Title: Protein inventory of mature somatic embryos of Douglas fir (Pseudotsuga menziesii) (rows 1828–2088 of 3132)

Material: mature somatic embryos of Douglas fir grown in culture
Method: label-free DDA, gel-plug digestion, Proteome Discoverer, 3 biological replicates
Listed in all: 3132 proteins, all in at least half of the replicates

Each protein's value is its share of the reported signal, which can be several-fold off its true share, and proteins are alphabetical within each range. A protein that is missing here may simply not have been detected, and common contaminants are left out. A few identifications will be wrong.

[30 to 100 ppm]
PSME_00000013-RA (G-type lectin S-receptor-like serine/threonine-protein kinase At1g34300); PSME_00000034-RA (Plasma membrane); PSME_00000124-RA (CCR4-NOT transcription complex subunit 10-B-like); PSME_00000179-RA (ADP-ribosylation factor GTPase-activating protein AGD7); PSME_00000191-RA (probable receptor-like protein kinase At5g15080); PSME_00000472-RA (3-ketoacyl-acyl carrier protein synthase I); PSME_00000557-RA (vacuolar-processing enzyme); PSME_00000558-RA (protein arginine N-methyltransferase 1.5).
PSME_00000580-RA (clustered mitochondria protein-like isoform X2); PSME_00000589-RA (nuclear-pore anchor isoform X2); PSME_00000791-RA (putative oxidoreductase C1F5.03c); PSME_00000880-RA (Succinate dehydrogenase 5); PSME_00000982-RA (UPF0587 protein C1orf123); PSME_00001084-RA (probable serine/threonine-protein kinase At4g35230); PSME_00001275-RA (arginine/serine-rich-splicing factor RSP40 isoform X2); PSME_00001425-RA (short-chain dehydrogenase/reductase family protein).
PSME_00001427-RA (short-chain dehydrogenase/reductase family protein); PSME_00001460-RA (ATP-dependent Clp protease proteolytic subunit 3, chloroplastic); PSME_00001470-RA (proline synthase co-transcribed bacterial homolog protein isoform X2); PSME_00001669-RA (cysteine-type peptidase, putative); PSME_00001826-RA (GMP synthase); PSME_00001906-RA (2-oxoacid-dependent dioxygenase); PSME_00001971-RA (H(\+)-transporting atpase plant/fungi plasma membrane type, putative); PSME_00002159-RA (uninformative).
PSME_00002246-RA (reticuline oxidase); PSME_00002287-RA (glucose-1-phosphate adenylyltransferase large subunit 1); PSME_00002309-RA (DsRNA-binding domain-like superfamily protein isoform 2); PSME_00002354-RA (ubiquitin carboxyl-terminal hydrolase 12 isoform X2); PSME_00002410-RA (4-hydroxy-3-methylbut-2-enyl diphosphate reductase, chloroplastic-like); PSME_00002594-RA (3-methyl-2-oxobutanoate hydroxymethyltransferase 1, mitochondrial-like); PSME_00002595-RA (3-methyl-2-oxobutanoate hydroxymethyltransferase 1, mitochondrial-like); PSME_00002662-RA (60S ribosomal export protein NMD3).
PSME_00002667-RA (FCH domain only protein 1-like); PSME_00002804-RA (P-loop containing nucleoside triphosphate hydrolases superfamily protein isoform 2); PSME_00002857-RA (putative receptor-like protein kinase At4g00960); PSME_00002859-RA (elongation factor Ts, mitochondrial); PSME_00002992-RA (eukaryotic translation initiation factor 2 subunit beta isoform X1); PSME_00003125-RA (UDP-glucose:glycoprotein glucosyltransferase); PSME_00003126-RA (UDP-glucose:glycoprotein glucosyltransferase-like); PSME_00003251-RA (large subunit GTPase 1 homolog).
PSME_00003697-RA (replication protein A 32 kDa subunit A); PSME_00003734-RA (aldo-keto reductase family 4 member C9); PSME_00003741-RA (mitochondrial outer membrane import complex protein METAXIN); PSME_00003922-RA (serine carboxypeptidase 1); PSME_00004056-RA (polypyrimidine tract-binding protein homolog 3 isoform X1); PSME_00004073-RA (Trypsin family protein); PSME_00004104-RA (GTP-binding protein YPTM2); PSME_00004165-RA (eukaryotic translation initiation factor 4G-like).
PSME_00004225-RA (probable pre-mRNA-splicing factor ATP-dependent RNA helicase); PSME_00004358-RA (serine hydroxymethyltransferase 4 isoform X1); PSME_00004521-RA (protein DCL, chloroplastic-like); PSME_00004737-RA (prohibitin-1, mitochondrial); PSME_00004957-RA (protein disulfide isomerase-like 1-5); PSME_00005179-RA (beta-glucosidase 44-like); PSME_00005401-RA (glutamine--tRNA ligase); PSME_00005463-RA (extensin).
PSME_00005507-RA (peroxidase 12-like); PSME_00005680-RA (ADP,ATP carrier protein 3, mitochondrial); PSME_00005765-RA (putative chromatin-remodeling complex ATPase chain); PSME_00006131-RA (V(D)J recombination-activating protein 2 isoform 3); PSME_00006219-RA (4-coumarate--CoA ligase-like 7); PSME_00006290-RA (Serine/threonine-protein kinase); PSME_00006448-RA (suppressor of mec-8 and unc-52 protein homolog 1-like); PSME_00006615-RA (DNA replication licensing factor MCM7-like isoform X2).
PSME_00006791-RA (non-symbiotic hemoglobin, putative); PSME_00006922-RA (N-alpha-acetyltransferase 15, NatA auxiliary subunit-like isoform X2); PSME_00006946-RA (caffeoyl-CoA O-methyltransferase); PSME_00007098-RA (uninformative); PSME_00007276-RA (polyribonucleotide nucleotidyltransferase 2, mitochondrial); PSME_00007346-RA (DNA-directed RNA polymerase II subunit RPB2); PSME_00007364-RA (glycine-rich protein DOT1); PSME_00007815-RA (30S ribosomal protein 2, chloroplastic).
PSME_00008063-RA (coatomer subunit beta-1); PSME_00008761-RA (proline-rich receptor-like protein kinase PERK2); PSME_00009554-RA (protodermal factor 1-like); PSME_00009971-RA (Maternal effect embryo arrest 18); PSME_00010112-RA (protein SUPPRESSOR OF GENE SILENCING 3 homolog); PSME_00010666-RA (Nuclear transport factor 2 family protein, putative); PSME_00010871-RA (2,3-bisphosphoglycerate-independent phosphoglycerate mutase, putative); PSME_00010917-RA (soluble starch synthase 1, chloroplastic/amyloplastic).
PSME_00011074-RA (pleckstrin homology domain-containing family A member 8-like); PSME_00011144-RA (putative fructokinase-5 isoform X2); PSME_00011165-RA (not_annotated); PSME_00011217-RA (exosome complex component RRP43-like); PSME_00011256-RA (Chaperone binding,ATPase activators); PSME_00011426-RA (SUN domain-containing protein 3 isoform X1); PSME_00011464-RA (mitogen-activated protein kinase 1-like); PSME_00011579-RA (50S ribosomal protein L5, chloroplastic).
PSME_00011927-RA (probable methyltransferase PMT9 isoform X1); PSME_00011959-RA (ER membrane protein complex subunit 4); PSME_00011987-RA (splicing factor U2af small subunit B-like); PSME_00012513-RA (glutamate decarboxylase 1); PSME_00012777-RA (Ferredoxin--nitrite reductase); PSME_00013127-RA (DEAD-box ATP-dependent RNA helicase 31-like); PSME_00013198-RA (probable inactive serine/threonine-protein kinase scy1); PSME_00013252-RA (protein STRUBBELIG-RECEPTOR FAMILY 8).
PSME_00013324-RA (lipase-like PAD4); PSME_00013335-RA (signal peptide peptidase 1-like); PSME_00013419-RA (dirigent protein 22-like); PSME_00013533-RA (protoporphyrinogen oxidase, mitochondrial isoform X1); PSME_00014113-RA (WD-40 repeat-containing protein MSI1); PSME_00014224-RA (probable carboxylesterase 15); PSME_00014323-RA (alpha-dioxygenase 1-like); PSME_00014843-RA (SKP1-like protein 1A).
PSME_00014934-RA (aspartic proteinase Asp1); PSME_00015027-RA (phosphoglucan phosphatase DSP4, amyloplastic); PSME_00015524-RA (RNA-binding family protein); PSME_00015867-RA (serine/arginine-rich-splicing factor SR34); PSME_00016131-RA (probable rhamnose biosynthetic enzyme 1); PSME_00016192-RA (DNA-damage-repair/toleration protein DRT111, chloroplastic); PSME_00016393-RA (ribosome maturation protein SBDS); PSME_00016532-RA (probable inactive purple acid phosphatase 1).
PSME_00017025-RA (Non-specific phospholipase C6); PSME_00017412-RA (26S proteasome non-ATPase regulatory subunit 9 isoform X1); PSME_00017532-RA (actin-related protein 5); PSME_00017758-RA (Plastid developmental protein DAG); PSME_00017914-RA (acyl-CoA-binding domain-containing protein 4-like isoform X3); PSME_00018242-RA (delta-1-pyrroline-5-carboxylate synthase); PSME_00018352-RA (tubulin beta chain); PSME_00018509-RA (U3 small nucleolar RNA-associated protein 15 homolog).
PSME_00018648-RA (thioredoxin reductase NTRB-like); PSME_00018706-RA (IST1-like protein); PSME_00019029-RA (phosphoribosylaminoimidazole carboxylase, chloroplastic); PSME_00019076-RA (Uncharacterized protein TCM_025858); PSME_00019295-RA (probable inactive receptor kinase At2g26730); PSME_00019301-RA (DEAD-box ATP-dependent RNA helicase 8); PSME_00019371-RA (Gibberellin-regulated family protein, putative); PSME_00019563-RA.
PSME_00019984-RA (serine/arginine-rich-splicing factor SR34-like); PSME_00020105-RA (dynamin-related protein 5A); PSME_00020687-RA (Periplasmic beta-glucosidase); PSME_00021405-RA (uridylyltransferase-related family protein); PSME_00021432-RA; PSME_00021906-RA (D-2-hydroxyglutarate dehydrogenase, mitochondrial isoform X2); PSME_00022277-RA (2-oxoglutarate (2OG) and Fe(II)-dependent oxygenase superfamily protei); PSME_00022497-RA (CBS domain-containing protein CBSCBSPB3).
PSME_00022637-RA (Bromo-adjacent domain-containing protein); PSME_00022661-RA (ATP-dependent Clp protease proteolytic subunit 6, chloroplastic); PSME_00022861-RA (lysM and putative peptidoglycan-binding domain-containing protein 2-like); PSME_00023019-RA (uninformative); PSME_00023201-RA (17.6 kDa class I heat shock protein-like); PSME_00023444-RA (peptidase family protein); PSME_00023453-RA (probable protein phosphatase 2C 55); PSME_00023645-RA (SUMO-activating enzyme subunit 2).
PSME_00023862-RA (NPL4-like protein 1); PSME_00023868-RA (ATPase family AAA domain-containing protein 3-B); PSME_00024264-RA (1,4-alpha-glucan-branching enzyme 1, chloroplastic/amyloplastic-like isoform X1); PSME_00024602-RA (patellin-3); PSME_00024920-RA (IAA-amino acid hydrolase ILR1-like 6); PSME_00024987-RA (cationic peroxidase 1-like); PSME_00025165-RA (DAG protein, chloroplastic-like); PSME_00025239-RA (protein transport protein SEC23).
PSME_00026191-RA (uninformative); PSME_00026233-RA (1,4-dihydroxy-2-naphthoyl-CoA thioesterase 1-like); PSME_00026346-RA; PSME_00026747-RA (Sucrose phosphate synthase 3F isoform 5); PSME_00026748-RA (Multimeric translocon complex in the outer envelope membrane 132); PSME_00026768-RA (prolyl endopeptidase-like); PSME_00027005-RA (transmembrane emp24 domain-containing protein p24delta3); PSME_00027238-RA (plant UBX domain-containing protein 8-like).
PSME_00027711-RA (eukaryotic translation initiation factor 2 subunit beta isoform X1); PSME_00027809-RA (3-dehydroquinate synthase, chloroplastic); PSME_00027843-RA (amidase 1-like isoform X1); PSME_00028086-RA (RNA-binding protein 39); PSME_00028097-RA (histone-lysine N-methyltransferase, H3 lysine-9 specific SUVH1); PSME_00028205-RA (single-stranded DNA-binding protein, mitochondrial-like isoform X1); PSME_00028350-RA (protein TIC 100); PSME_00028583-RA (60S ribosomal protein L38).
PSME_00029091-RA (signal recognition particle subunit SRP68); PSME_00029160-RA (eukaryotic translation initiation factor 1A); PSME_00029203-RA (ABC transporter I family member 20 isoform X1); PSME_00029357-RA (RNA-binding protein 24-B); PSME_00029466-RA (kaurene synthase); PSME_00029755-RA (LOW QUALITY PROTEIN: AMP deaminase); PSME_00030103-RA (naringenin,2-oxoglutarate 3-dioxygenase-like); PSME_00031342-RA (probable aldo-keto reductase 1-like).
PSME_00031473-RA (clathrin interactor EPSIN 2 isoform X3); PSME_00031492-RA (T-complex protein 1 subunit beta); PSME_00031559-RA (probable methyltransferase PMT21); PSME_00031972-RA (surfeit locus protein 1); PSME_00032161-RA (rab proteins geranylgeranyltransferase component A 1 isoform X2); PSME_00032582-RA (long chain base biosynthesis protein 2a); PSME_00032680-RA (late embryogenesis abundant protein D-34-like); PSME_00033196-RA (acyl-coenzyme A oxidase 4, peroxisomal).
PSME_00033307-RA (Serine carboxypeptidase-like 35); PSME_00034007-RA (tetraspanin-3); PSME_00034134-RA (replication factor C subunit 2 isoform X2); PSME_00034275-RA (dnaJ protein P58IPK homolog); PSME_00034437-RA (uracil phosphoribosyltransferase); PSME_00034584-RA (serine/threonine-protein phosphatase PP1 isoform X1); PSME_00034623-RA (desiccation-related protein clone PCC6-19-like); PSME_00034789-RA.
PSME_00035376-RA (microtubule-associated protein RP/EB family member 1B-like); PSME_00035741-RA (Calmodulin-binding protein isoform 1); PSME_00035998-RA (ras-related protein Rab11C); PSME_00036007-RA (nucleolin); PSME_00036015-RA (tyrosine--tRNA ligase, cytoplasmic isoform X2); PSME_00036140-RA (pheophorbide a oxygenase, chloroplastic); PSME_00036218-RA (RNA polymerase II-associated protein 3 isoform X2); PSME_00036384-RA (DNA-directed RNA polymerases II and V subunit 8A-like).
PSME_00036654-RA (uncharacterized transmembrane protein DDB_G0289901); PSME_00036777-RA (tryptophan synthase beta chain 1-like); PSME_00037418-RA (mavicyanin); PSME_00037845-RA (leucoanthocyanidin dioxygenase); PSME_00038053-RA (magnesium-chelatase subunit ChlH, chloroplastic-like); PSME_00038222-RA (serine/threonine-protein phosphatase 5, partial); PSME_00038382-RA (PLASMODESMATA CALLOSE-BINDING PROTEIN 4); PSME_00038428-RA (chloride conductance regulatory protein ICln).
PSME_00038635-RA (TOM1-like protein 2); PSME_00038713-RA (LOW QUALITY PROTEIN: serine/threonine-protein kinase ATR-like); PSME_00039171-RA (haloacid dehalogenase-like hydrolase domain-containing protein 3); PSME_00039228-RA (probable receptor protein kinase TMK1); PSME_00039652-RA (LOW QUALITY PROTEIN: transcription initiation factor IIF subunit alpha-like); PSME_00039672-RA (stress-related protein-like); PSME_00039725-RA (mannan endo-1,4-beta-mannosidase 7); PSME_00039947-RA (translation initiation factor eIF-2B subunit delta).
PSME_00040985-RA (stress-related protein); PSME_00041041-RA (clavaminate synthase-like protein At3g21360); PSME_00041149-RA (pyrophosphate-energized vacuolar membrane proton pump-like); PSME_00041897-RA (Bifunctional aspartokinase/homoserine dehydrogenase); PSME_00042002-RA (altered inheritance of mitochondria protein 3); PSME_00042061-RA (NAD-dependent malic enzyme 62 kDa isoform, mitochondrial); PSME_00042446-RA (syntaxin-52); PSME_00042476-RA (fibrous sheath CABYR-binding protein-like isoform X2).
PSME_00042852-RA (thymidylate kinase isoform X2); PSME_00043538-RA (Vacuolar protein sorting-associated protein 62); PSME_00044062-RA (calcium homeostasis endoplasmic reticulum protein-like); PSME_00044249-RA (4-coumarate--CoA ligase-like 10); PSME_00044440-RA (endoglucanase 9); PSME_00044522-RA (GDSL esterase/lipase At5g62930 isoform X2); PSME_00044559-RA (Quinone reductase family protein); PSME_00044802-RA (not_annotated).
PSME_00044855-RA (GDSL esterase/lipase At1g09390); PSME_00044882-RA (poly(rC)-binding protein 1 isoform X2); PSME_00045632-RA (Multimeric translocon complex in the outer envelope membrane 132); PSME_00045694-RA (caffeoylshikimate esterase); PSME_00045898-RA (BAH and coiled-coil domain-containing protein 1-like); PSME_00046252-RA (glutathione S-transferase U17-like); PSME_00047213-RA (cell division cycle protein 48 homolog); PSME_00047443-RA (UDP-glycosyltransferase 83A1-like).
PSME_00047444-RA (aminoacyl tRNA synthase complex-interacting multifunctional protein 1); PSME_00047795-RA (protein HOTHEAD-like isoform X1); PSME_00048526-RA (ubiquitin-fold modifier-conjugating enzyme 1); PSME_00048649-RA (heterogeneous nuclear ribonucleoprotein 1); PSME_00048762-RA (beta-amylase 1, chloroplastic); PSME_00049080-RA (peroxidase 72-like); PSME_00049782-RA (protein STABILIZED1); PSME_00050308-RA (thioredoxin F-type, chloroplastic-like).
PSME_00050767-RA; PSME_00051718-RA (oxidoreductase family protein); PSME_00052104-RA (protein mago nashi homolog); PSME_00052708-RA (not_annotated); PSME_00052884-RA (EH domain-containing protein 1-like); PSME_00053179-RA (17.6 kDa class I heat shock protein-like); PSME_00053283-RA; PSME_00053443-RA (2-Cys peroxiredoxin BAS1, chloroplastic).
PSME_00054019-RA (probable cinnamyl alcohol dehydrogenase 1); PSME_00054694-RA (probable inactive receptor kinase At1g48480); PSME_00056062-RA (probable rhamnose biosynthetic enzyme 1); PSME_00056101-RA (mitochondrial import inner membrane translocase subunit TIM17-2-like); PSME_00056352-RA (probable prefoldin subunit 2).